== TMBIM6 (Bax inhibitor 1), Sus scrofa ==

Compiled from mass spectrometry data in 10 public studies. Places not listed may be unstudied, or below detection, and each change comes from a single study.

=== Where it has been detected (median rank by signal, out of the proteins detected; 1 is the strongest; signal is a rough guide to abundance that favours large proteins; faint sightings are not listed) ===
pancreas	rank 1100 of 6900 (1 study)
distal colon	rank 910 of 3200 (1 study)
lung	rank 1400 of 6100 (1 study)
duodenum	rank 1100 of 3500 (1 study)
jejunum	rank 1400 of 3500 (1 study)
liver	rank 1200 of 1900 (1 study)
pancreatic ductal organoids	rank 2500 of 8300 (1 study)
breast	rank 1300 of 2200 (1 study)
lung	rank 2100 of 4600 (1 study)
longissimus dorsi muscle	rank 2500 of 5100 (1 study)
kidney	rank 2100 of 3300 (1 study)
pituitary gland	rank 3200 of 6400 (1 study)

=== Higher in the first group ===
6 months vs 0 months old, small-body Lijiang pigs [longissimus dorsi muscle of small-body Lijiang pigs]: 1.5x (n=3)